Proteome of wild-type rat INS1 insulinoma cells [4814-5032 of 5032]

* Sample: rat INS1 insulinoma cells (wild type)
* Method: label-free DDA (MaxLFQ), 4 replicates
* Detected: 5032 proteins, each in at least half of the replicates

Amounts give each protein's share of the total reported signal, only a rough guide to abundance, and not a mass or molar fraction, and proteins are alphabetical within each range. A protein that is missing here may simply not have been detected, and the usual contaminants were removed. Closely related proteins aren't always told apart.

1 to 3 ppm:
A0A0G2K6G9; Arf-GAP with coiled-coil, ANK repeat and PH domain-containing protein (Acap3); Disintegrin and metalloproteinase domain-containing protein 17 (Adam17); A-kinase anchoring protein 8 like (Akap8l); Alpha-methylacyl-CoA racemase (Amacr); Activating molecule in BECN1-regulated autophagy protein 1 (Ambra1); Ankyrin repeat and MYND domain containing 2 (Ankmy2); Amyloid-beta A4 precursor protein-binding family A member 3 (Apba3); Amyloid beta precursor protein binding family B member 1 (Apbb1); Adenomatous polyposis coli protein (Apc); Amyloid protein-binding protein 2 (Appbp2); Arfaptin-2 (Arfip2); ADP-ribosylation factor-related protein 1 (Arfrp1); Rho guanine nucleotide exchange factor 17 (Arhgef17); Aspartyl/asparaginyl beta-hydroxylase (Asph); Isoaspartyl peptidase/L-asparaginase (Asrgl1).
Activating transcription factor 7 interacting protein (Atf7ip); Autophagy-related protein 9A (Atg9a); Sodium/potassium-transporting ATPase subunit beta-3 (Atp1b3); Hexosyltransferase (B3galt6); Bcs1l; Bromodomain-containing protein 9 (Brd9); B-related factor 1 (Brf1); Serine/threonine-protein kinase BRSK1 (Brsk1); Complement C1q tumor necrosis factor-related protein 3 (C1qtnf3); Carbonic anhydrase 2 (Ca2); Calmodulin-lysine N-methyltransferase (Camkmt); Caspase recruitment domain-containing protein 19 (Card19); Caspase-6 (Casp6); CD151 antigen (Cd151); CD276 antigen (Cd276); Serine/threonine-protein kinase MRCK alpha (Cdc42bpa).
Inhibitor of nuclear factor kappa-B kinase subunit alpha (Chuk); Calsyntenin-1 (Clstn1); CCR4-NOT transcription complex subunit 9 (Cnot9); Cytochrome c oxidase subunit 7A2-like, mitochondrial (Cox7a2l); Cysteine-rich protein 2 (Crip2); Cold shock domain-containing protein C2 (Csdc2); Catenin delta 2 (Ctnnd2); DENN domain containing 1A (Dennd1a); DENN domain containing 3 (Dennd3); Probable ATP-dependent RNA helicase DHX35 (Dhx35); Probable ATP-dependent RNA helicase DHX40 (Dhx40); Diablo IAP-binding mitochondrial protein (Diablo); Disco-interacting protein 2 homolog C (Dip2c); Dpp8; RNA/RNP complex-1-interacting phosphatase (Dusp11); Eukaryotic elongation factor 2 kinase (Eef2k).
EH domain-containing protein 3 (Ehd3); Eukaryotic translation initiation factor 2-alpha kinase 3 (Eif2ak3); General transcription and DNA repair factor IIH helicase/translocase subunit XPB (Ercc3); Ena/VASP-like protein (Evl); FAM20C (Fam20c); F-box protein 21 (Fbxo21); GRB2-associated-binding protein 2 (Gab2); Guanylate-binding protein 2 (Gbp2); DNA replication complex GINS protein PSF3 (Gins3); Glucocorticoid modulatory element-binding protein 1 (Gmeb1); Guanine nucleotide-binding protein G(i) subunit alpha-1 (Gnai1); Guanine nucleotide-binding protein G(I)/G(S)/G(O) subunit gamma-7 (Gng7); N-acetylglucosamine-1-phosphotransferase subunits alpha/beta (Gnptab); G patch domain containing 1 (Gpatch1); G patch domain containing 8 (Gpatch8); General transcription factor IIH subunit 2 (Gtf2h2).
5-taurinomethyluridine-[tRNA] synthase subunit GTPB3, mitochondrial (Gtpbp3); Haloacid dehalogenase-like hydrolase domain-containing protein 2 (Hdhd2); Hdc homolog, cell cycle regulator (Heca); Insulin-1 (Ins1); Potassium channel tetramerization domain containing 2 (Kctd2); KIAA1671 homolog (Kiaa1671); Kinesin-like protein KIF3C (Kif3c); Kelch-like protein 11 (Klhl11); Lin-9 DREAM MuvB core complex component (Lin9); LOC681355; Ligand-dependent nuclear receptor-interacting factor 1 (Lrif1); Volume-regulated anion channel subunit LRRC8D (Lrrc8d); Lsm11; Membrane-associated guanylate kinase, WW and PDZ domain-containing protein 1 (Magi1); C-Jun-amino-terminal kinase-interacting protein 2 (Mapk8ip2); Mapk-regulated corepressor-interacting protein 1 (Mcrip1).
Mdn1; Mediator complex subunit 12 (Med12); Mediator of RNA polymerase II transcription subunit 15 (Med15); MICAL-like protein 2 (Micall2); Mesoderm induction early response protein 1 (Mier1); Large ribosomal subunit protein mL41 (Mrpl41); MTSS I-BAR domain containing 1 (Mtss1); NEDD4-binding protein 2-like 2 (N4bp2l2); asparagine--tRNA ligase (Nars2); Neurobeachin-like 2 (Nbeal2); NADH dehydrogenase (ubiquinone) complex I, assembly factor 6 (Ndufaf6); non-specific serine/threonine protein kinase (Nek1); Neurofibromin (Nf1); NIF3-like protein 1 (Nif3l1); NKAP domain containing 1 (Nkapd1); NTF2-related export protein (Nxt1).
Proton-activated chloride channel (Pacc1); Paladin (Pald1); Parp9 protein (Parp9); Pccb; Polycomb group RING finger protein 6 (Pcgf6); PiggyBac transposable element derived 5 (Pgbd5); Phosphoglucomutase 2-like 1 (Pgm2l1); Polyhomeotic homolog 1 (Phc1); Pleckstrin homology domain containing B2 (Plekhb2); Phospholipid phosphatase-related protein type 4 (Plppr4); PMS1 homolog 1, mismatch repair system component (Pms1); DNA polymerase (Pole); Ppm1l; Proteasome subunit beta type-9 (Psmb9); Phosphatidylglycerophosphatase and protein-tyrosine phosphatase 1 (Ptpmt1); UPF0235 protein C15orf40 homolog (Q505I4).
UPF0415 protein C7orf25 homolog (Q5M888); RNA guanine-7 methyltransferase activating subunit (Ramac); Regulatory factor X5 (Rfx5); RGD1311458; Enolase (RGD1559534); RILP-like protein 2 (Rilpl2); Regulator of MON1-CCZ1 complex (Rmc1); Required for meiotic nuclear division 1 homolog (Rmnd1); E3 ubiquitin-protein ligase RNF130 (Rnf130); E3 ubiquitin-protein ligase RNF5 (Rnf5); Rnf6; Reticulon-1 (Rtn1); RUN domain containing 1 (Rundc1); RUS family member 1 (Rusf1); Protein S100-A4 (S100a4); Protein SAAL1 (Saal1).
Scm polycomb group protein like 2 (Scml2); SCY1 like pseudokinase 3 (Scyl3); Septin-10 (Septin10); Sh3bp5l; SH3 domain containing 19 (Sh3d19); SUMO-interacting motif-containing protein 1 (Simc1); Ski oncogene (Ski); Solute carrier family 2 member 6 (Slc2a6); Solute carrier family 35 member D1 (Slc35d1); Sodium-coupled neutral amino acid transporter 3 (Slc38a3); Telomerase-binding protein EST1A (Smg6); Nonsense-mediated mRNA decay factor (Smg7); Afadin- and alpha-actinin-binding protein (Ssx2ip); ST8 alpha-N-acetyl-neuraminide alpha-2,8-sialyltransferase 3 (St8sia3); Stard3; TATA-box binding protein associated factor 7 (Taf7).
Tapbpl; TBC1 domain family member 5 (Tbc1d5); F-box-like/WD repeat-containing protein TBL1XR1 (Tbl1xr1); T-complex 11 like 1 (Tcp11l1); Thrombospondin 3 (Thbs3); THO complex subunit 6 homolog (Thoc6); Transmembrane protein 33 (Tmem33); Transmembrane and ubiquitin-like domain-containing protein 1 (Tmub1); TNFAIP3 interacting protein 1 (Tnip1); Target of EGR1 protein 1 (Toe1); DNA topoisomerase (Top3b); Taperin (Tprn); tRNA selenocysteine 1-associated protein 1 (Trnau1ap); Tetratricopeptide repeat domain 39A (Ttc39a); Gamma-tubulin complex component 6 (Tubgcp6); Tuftelin 1 (Tuft1).
Tyw1; RING finger protein 37 (Ubox5); Netrin receptor UNC5A (Unc5a); Very low-density lipoprotein receptor (Vldlr); Wee1-like protein kinase (Wee1); XPC complex subunit, DNA damage recognition and repair factor (Xpc); Zinc finger CCCH type containing 12C (Zc3h12c); Zinc finger CCHC domain-containing protein 2 (Zcchc2); Zinc finger protein 318 (Zfp318); Zinc finger protein 428 (Zfp428); Zinc finger protein 451 (Zfp451); Zinc finger protein 462 (Zfp462); Zinc finger protein X-linked (Zfx); Zinc finger MYM-type containing 2 (Zmym2).

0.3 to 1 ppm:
Rho guanine nucleotide exchange factor 11 (Arhgef11); B-cell lymphoma/leukemia 10 (Bcl10); Calpain-7 (Capn7); CCAAT/enhancer-binding protein gamma (Cebpg); Cytochrome P450 (Cyp2s1); Protein dpy-30 homolog (Dpy30); Desmoplakin (Dsp); Ecotropic viral integration site 5 (Evi5).
Protein FAM151A (Fam151a); Family with sequence similarity 171, member A1 (Fam171a1); Forkhead box O3 (Foxo3); Growth/differentiation factor 15 (Gdf15); Insulin-like growth factor-binding protein 5 (Igfbp5); Junction mediating and regulatory protein, p53 cofactor (Jmy); Kinesin-like protein KIF1B (Kif1b); Mitogen-activated protein kinase kinase kinase 4 (Map3k4).
Methionine--tRNA ligase, mitochondrial (Mars2); Megakaryocyte-associated tyrosine-protein kinase (Matk/Csk); Methylmalonyl CoA epimerase (Mcee); Mucolipin TRP cation channel 1 (Mcoln1); Protein Mis18-alpha (Mis18a); Mrps36; Mycbp; Nucleoside-triphosphatase, cancer-related (Ntpcr).
All trans-polyprenyl-diphosphate synthase PDSS2 (Pdss2); Prefoldin subunit 5 (Pfdn5); PH domain leucine-rich repeat protein phosphatase 1 (Phlpp1); PRELI domain containing 1 (Prelid1); Rhomboid-related protein 4 (Rhbdd1); RUN domain-containing protein 3B (Rundc3b); Runx1t1; SECIS binding protein 2-like (Secisbp2l).
SMCR8-C9orf72 complex subunit (Smcr8); Transport and golgi organization 6 homolog (Tango6); TatD DNase domain containing 3 (Tatdn3); THAP domain-containing protein 11 (Thap11); Transmembrane protein 132A (Tmem132a); Transmembrane protein 62 (Tmem62); Visinin-like protein 1 (Vsnl1); Methylosome protein WDR77 (Wdr77).
Y box binding protein 2 (Ybx2); Transcriptional regulator Kaiso (Zbtb33); Protein zer-1 homolog (Zer1); Zinc finger protein 787 (Zfp787).

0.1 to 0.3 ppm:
tRNA pseudouridine synthase (Pus3).